**N-Methyllysine**

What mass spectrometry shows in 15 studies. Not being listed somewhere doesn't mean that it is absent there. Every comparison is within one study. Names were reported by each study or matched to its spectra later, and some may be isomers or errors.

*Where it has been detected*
* liver (Mus musculus) | 3 studies
* heart (Mus musculus) | 2 studies
* whole plant (Arabidopsis thaliana) | 1 study
* cultured cells (Bacteroides fragilis) | 1 study
* cultured cells (Bacteroides thetaiotaomicron) | 1 study
* blood serum (Homo sapiens) | 1 study
* A549 cells (Homo sapiens) | 1 study
* A549 cells (Homo sapiens with Rickettsia parkeri) | 1 study
* sputum (Homo sapiens) | 1 study
* urine (Homo sapiens) | 1 study
* placenta (Mus musculus) | 1 study
* brain (Mus musculus) | 1 study
* blood serum (Mus musculus) | 1 study
* blood plasma (Mus musculus) | 1 study
* CD8+ T cells (Mus musculus) | 1 study
* blood serum (Rattus norvegicus) | 1 study
* cultured cells (Saccharomyces cerevisiae) | 1 study
* small intestine lumen (microbial community with Homo sapiens) | 1 study
* stool (microbial community with Homo sapiens) | 1 study

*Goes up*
* activated splenic CD8+ T cells from mice, cultured 24 h with anti-CD3, anti-CD28 and IL-2; Pgd knockout vs Pgd flox/flox control: 1.9x (n=3)